DG 18:0_18:1

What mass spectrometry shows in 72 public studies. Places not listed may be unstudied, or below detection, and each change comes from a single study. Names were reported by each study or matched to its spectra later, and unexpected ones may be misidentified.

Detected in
- liver (Mus musculus) | 7 studies
- blood plasma (Homo sapiens) | 6 studies
- blood plasma (Mus musculus) | 4 studies
- brain (Mus musculus) | 3 studies
- blood plasma (Rattus norvegicus) | 3 studies
- HEK293 cells (Homo sapiens) | 2 studies
- left ventricle (Homo sapiens) | 2 studies
- A549 cells (Homo sapiens) | 2 studies
- iPSC-derived microglia (Homo sapiens) | 2 studies
- heart (Mus musculus) | 2 studies
- basal ganglia (Mus musculus) | 2 studies
- cerebellum (Mus musculus) | 2 studies
- hippocampus (Mus musculus) | 2 studies
- hypothalamus (Mus musculus) | 2 studies
- medulla (Mus musculus) | 2 studies
- midbrain (Mus musculus) | 2 studies
- olfactory bulb (Mus musculus) | 2 studies
- pons (Mus musculus) | 2 studies
- thalamus (Mus musculus) | 2 studies
- lung (Mus musculus) | 2 studies
- right ventricle (Ovis aries) | 2 studies
- aerial parts (Arabidopsis thaliana) | 1 study
- 17CM98 cells (Canis lupus familiaris) | 1 study
- Abram cells (Canis lupus familiaris) | 1 study
- Angus cells (Canis lupus familiaris) | 1 study
- Bliley cells (Canis lupus familiaris) | 1 study
- C2 cells (Canis lupus familiaris) | 1 study
- CML10C2 cells (Canis lupus familiaris) | 1 study
- CML6M cells (Canis lupus familiaris) | 1 study
- CMT12 cells (Canis lupus familiaris) | 1 study
- CMT27 cells (Canis lupus familiaris) | 1 study
- CTAC cells (Canis lupus familiaris) | 1 study
- Cindy-HSA cells (Canis lupus familiaris) | 1 study
- D17 cells (Canis lupus familiaris) | 1 study
- DH82 cells (Canis lupus familiaris) | 1 study
- Den-HSA cells (Canis lupus familiaris) | 1 study
- Gracie cells (Canis lupus familiaris) | 1 study
- HMPOS cells (Canis lupus familiaris) | 1 study
- Jones cells (Canis lupus familiaris) | 1 study
- Kinsey cells (Canis lupus familiaris) | 1 study
- McKinley cells (Canis lupus familiaris) | 1 study
- Moresco cells (Canis lupus familiaris) | 1 study
- Nike cells (Canis lupus familiaris) | 1 study
- OS24 cells (Canis lupus familiaris) | 1 study
- OSA8 cells (Canis lupus familiaris) | 1 study
- PARKS cells (Canis lupus familiaris) | 1 study
- SB cells (Canis lupus familiaris) | 1 study
- STSA-1 cells (Canis lupus familiaris) | 1 study
- Tyler1 cells (Canis lupus familiaris) | 1 study
- Tyler2 cells (Canis lupus familiaris) | 1 study
- Yamane cells (Canis lupus familiaris) | 1 study
- skeletal muscle (Danio rerio) | 1 study
- head (Drosophila melanogaster) | 1 study
- whole body (Haemonchus contortus) | 1 study
- latex (Hevea brasiliensis) | 1 study
- latex (Hevea guianensis) | 1 study
- latex (Hevea pauciflora) | 1 study
- latex (Hevea spruceana) | 1 study
- tongue (Homo sapiens) | 1 study
- jejunum lumen (Homo sapiens) | 1 study
- blood serum (Homo sapiens) | 1 study
- bone (Homo sapiens) | 1 study
- adipose stem cells (Homo sapiens) | 1 study
- superior frontal grey matter (Homo sapiens) | 1 study
- superior frontal white matter (Homo sapiens) | 1 study
- superior parietal grey matter (Homo sapiens) | 1 study
- superior parietal white matter (Homo sapiens) | 1 study
- A375 cells (Homo sapiens) | 1 study
- hippocampus (Homo sapiens) | 1 study
- umbilical cord blood plasma (Homo sapiens) | 1 study
- HCT116 spheroids (Homo sapiens) | 1 study
- HT-29 spheroids (Homo sapiens) | 1 study
- MCF-7 cells (Homo sapiens) | 1 study
- T-47D cells (Homo sapiens) | 1 study
- MIA PaCa-2 cells (Homo sapiens) | 1 study
- PANC-1 cells (Homo sapiens) | 1 study
- blood (Homo sapiens) | 1 study
- dorsolateral prefrontal cortex (Homo sapiens) | 1 study
- HT-1080 cells (Homo sapiens) | 1 study
- microglia (Homo sapiens) | 1 study
- white adipose tissue (Homo sapiens) | 1 study
- brain (Mesocricetus auratus) | 1 study
- C2C12 cells (Mus musculus) | 1 study
- adrenal gland (Mus musculus) | 1 study
- brown adipose tissue (Mus musculus) | 1 study
- ear skin (Mus musculus) | 1 study
- eye (Mus musculus) | 1 study
- feces (Mus musculus) | 1 study
- kidney (Mus musculus) | 1 study
- small intestine (Mus musculus) | 1 study
- testis (Mus musculus) | 1 study
- white adipose tissue (Mus musculus) | 1 study
- bone marrow-derived macrophages (Mus musculus) | 1 study
- liver tumor (Mus musculus) | 1 study
- entorhinal cortex (Mus musculus) | 1 study
- primary visual cortex (Mus musculus) | 1 study
- cerebral cortex (Mus musculus) | 1 study
- retina (Mus musculus) | 1 study
- blood serum (Mus musculus) | 1 study
- lung (Mus musculus with Mycobacterium tuberculosis) | 1 study
- adipose tissue (Mus musculus) | 1 study
- inguinal adipose tissue (Mus musculus) | 1 study
- perigonadal adipose tissue (Mus musculus) | 1 study
- bone marrow myeloid cells (Mus musculus) | 1 study
- heart ventricle (Mus musculus) | 1 study
- mPDAC1 cells (Mus musculus) | 1 study
- pancreatic cancer cells (Mus musculus) | 1 study
- microglia (Mus musculus) | 1 study
- cortex (Mus musculus) | 1 study
- white adipose tissue (Myotis lucifugus) | 1 study
- aerial parts (Oryza sativa) | 1 study
- blood serum (Rattus norvegicus) | 1 study
- hippocampus (Rattus norvegicus) | 1 study
- gastrocnemius muscle (Rattus norvegicus) | 1 study
- heart (Rattus norvegicus) | 1 study
- lung (Rattus norvegicus) | 1 study
- liver (Rattus norvegicus) | 1 study
- aerial parts (Solanum melongena) | 1 study

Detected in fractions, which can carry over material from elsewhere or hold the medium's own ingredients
- skeletal muscle, mitochondria (Homo sapiens) | 1 study
- skeletal muscle, mitochondria (Mus musculus) | 1 study
- kidney cortex, mitochondria (Rattus norvegicus) | 1 study

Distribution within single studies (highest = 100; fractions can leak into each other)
- Mus musculus: pons 100, medulla 96, thalamus 95, cerebellum 84, down to olfactory bulb 29

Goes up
- after meal vs before meal, high-fat diet — blood plasma of rats fed a high-fat diet — 3.7x (n=10)
- high-fat diet vs low-fat control diet, after meal — blood plasma of rats fed a high-fat diet vs blood plasma of rats fed a low-fat control diet — 3.8x (n=10)
- streptozotocin-induced diabetes (16 weeks) vs non-diabetic vehicle — blood plasma of adult male FVB/NJ mice — 4.7x (n=6)
- TLR2 ligand (48 h) vs untreated — bone marrow-derived macrophages from male C57BL/6J mice — 2.9x (n=4)
- TLR3 ligand (48 h) vs untreated — bone marrow-derived macrophages from male C57BL/6J mice — 3.3x (n=4)
- TLR4 ligand (48 h) vs untreated — bone marrow-derived macrophages from male C57BL/6J mice — 5.9x (n=4)
- TLR7 ligand (48 h) vs untreated — bone marrow-derived macrophages from male C57BL/6J mice — 6.6x (n=4)
- TLR9 ligand (48 h) vs untreated — bone marrow-derived macrophages from male C57BL/6J mice — 6.6x (n=4)
- TLR7 ligand (24 h) vs untreated — bone marrow-derived macrophages differentiated in culture from C57BL/6J mice — 1.8x (n=4)
- TLR9 ligand (24 h) vs untreated — bone marrow-derived macrophages differentiated in culture from C57BL/6J mice — 1.8x (n=4)
- TLR2 ligand (48 h) vs untreated — bone marrow-derived macrophages differentiated in culture from C57BL/6J mice — 2.4x (n=4)
- TLR4 ligand (48 h) vs untreated — bone marrow-derived macrophages differentiated in culture from C57BL/6J mice — 2.1x (n=4); this study has 2 more such comparisons
- TLR2 ligand (48 h) vs untreated, wild type — bone marrow-derived macrophages from C57BL/6J mice — 2.4x (n=4)
- TLR3 ligand (48 h) vs untreated, wild type — bone marrow-derived macrophages from C57BL/6J mice — 1.9x (n=3)
- TLR4 ligand (48 h) vs untreated, wild type — bone marrow-derived macrophages from C57BL/6J mice — 2x (n=4)
- TLR2 ligand (48 h) vs untreated, TRIF knockout — bone marrow-derived macrophages from C57BL/6J mice — 2.1x (n=4); this study has 2 more such comparisons
- TLR2 ligand (48 h) vs untreated — bone marrow-derived macrophages from C57BL/6J mice — 2.2x (n=4)
- TLR3 ligand (48 h) vs untreated — bone marrow-derived macrophages from C57BL/6J mice — 1.8x (n=4)
- TLR4 ligand (48 h) vs untreated — bone marrow-derived macrophages from C57BL/6J mice — 2.5x (n=4)
- TLR7 ligand (48 h) vs untreated — bone marrow-derived macrophages from C57BL/6J mice — 3.5x (n=4); this study has 2 more such comparisons
- TLR4 ligand vs untreated — bone marrow-derived macrophages from C57BL/6J mice, wild-type — 3.2x (n=4)
- TLR4 ligand plus interferon-gamma vs untreated — bone marrow-derived macrophages from C57BL/6J mice, wild-type — 1.6x (n=4)
- TLR4 ligand vs untreated, in IFNAR knockout cells — bone marrow-derived macrophages from C57BL/6J mice, IFNAR knockout — 2.3x (n=4)
- TLR4 ligand plus interferon-gamma vs untreated, in IFNAR knockout cells — bone marrow-derived macrophages from C57BL/6J mice, IFNAR knockout — 1.6x (n=4)
- infarct region 3 h after ischemia/reperfusion vs sham control — left ventricle heart tissue of mice — 2.4x (n=6)
- border region 3 h after ischemia/reperfusion vs sham control — left ventricle heart tissue of mice — 2.1x (n=6)
- Fads2 knockout vs wild type — liver of 8-10 week old male C57BL/6J mice — 1.7x (n=3)
- chronic 10% CCl4 vs olive oil control — liver of adult male mice — 3x (n=6)
- hepatocyte-specific Fitm2 knockout vs floxed control — liver of chow-fed mice — 2.1x (n=5)
- lipid-depleted vs lipid-replete serum, in RPMI — KrasG12D; Trp53-null mouse pancreatic ductal adenocarcinoma cells (mPDAC1) cultured in RPMI-1640 — 2.1x (n=3)

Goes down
- swim training (4 weeks) vs non-swimming — blood plasma of adult male FVB/N mice — 2.5x (n=6)

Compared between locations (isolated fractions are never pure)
- olfactory bulb vs cerebral cortex — brain regions of 92-week-old wild-type C57BL/6N mice — 1.5x lower (n=15)